## rpmH, Large ribosomal subunit protein bL34, Escherichia coli [P0A7P5]

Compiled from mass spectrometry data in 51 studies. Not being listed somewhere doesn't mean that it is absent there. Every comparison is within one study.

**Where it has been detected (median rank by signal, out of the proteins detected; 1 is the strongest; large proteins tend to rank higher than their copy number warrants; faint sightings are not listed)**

- cultured cells (Escherichia coli with Escherichia phage hildybeyeler) [#130 of 2400 (1 study)]
- cultured cells (Escherichia coli with Escherichia virus T7) [#180 of 2700 (1 study)]
- cultured cells [#270 of 1900 (39 studies, middle half 170 to 390)]
- cultured cells (Escherichia coli with Eggerthella lenta) [#330 of 1300 (1 study)]
- biofilm [#520 of 2100 (2 studies, 270 to 760)]

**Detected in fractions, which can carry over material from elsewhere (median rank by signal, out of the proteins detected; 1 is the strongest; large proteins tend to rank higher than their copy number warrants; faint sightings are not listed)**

- cultured cells, 50S ribosomal subunits [#3 of 560 (1 study)]
- cultured cells, soluble fraction [#31 of 2100 (1 study)]
- cultured cells, soluble high molecular weight fraction [#37 of 1800 (1 study)]
- cultured cells, ribosomes [#40 of 460 (2 studies, 40 to 41)]
- cultured cells, 50S ribosomal particles [#58 of 860 (1 study)]
- cultured cells, 40S particles [#110 of 1000 (1 study)]
- cultured cells, protein aggregates [#210 of 2400 (1 study)]
- cultured cells, insoluble fraction [#370 of 2200 (1 study)]

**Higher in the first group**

- TMN vs water control [biofilms of Escherichia coli strain Ec223]: 3.7-fold (n=4)
- 90 min outgrowth vs stationary phase (0 min) [Escherichia coli K-12 cells growing in LB]: 6.1-fold (n=2)
- corramycin (0.125x MIC) vs DMSO [Escherichia coli ATCC 25922 cells grown in LB to early stationary phase]: 1.7-fold (n=4)
- glucose plus casamino acids vs glucose only, wild type [Escherichia coli BW25113 cells grown in M9 minimal medium]: 1.5-fold (n=3)
- glucose plus casamino acids vs glucose only, argR deletion [Escherichia coli BW25113 cells grown in M9 minimal medium]: 1.9-fold (n=3)
- lyophilized vs flash-frozen cell pellets before bead-beating [cultured Escherichia coli K-12 MG1655 cells grown in LB broth]: 7.6-fold (n=5)

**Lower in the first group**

- ssrA deletion vs wild type, both with pMW118 vector [Escherichia coli BW25113 cultures carrying the pMW118 vector]: 1.6-fold (n=3)
- tusA deletion vs wild type [Escherichia coli BW25113 cells grown anaerobically in LB with nitrate]: 7.5-fold (n=3)
- mnmA deletion vs wild type [Escherichia coli BW25113 cells grown anaerobically in LB with nitrate]: 4.2-fold (n=3)
- Resc4 expression vs natural metC expression [soluble fraction of E. coli delta metC cells grown in minimal medium to stationary phase]: 1.5-fold (n=3)

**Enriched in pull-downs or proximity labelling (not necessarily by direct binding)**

- RpoB-SPA pull-down vs untagged K12 mock pull-down [anti-FLAG pull-downs from Escherichia coli K12 lysate with TEV elution]: 2.7-fold (n=3, technical repeats)
- DXPS-ABP 1 adduct pull-down vs biotin control [pull-downs from Escherichia coli MG1655 lysate with immobilized DXPS-ABP 1 adducts]: 3-fold (n=3, technical repeats)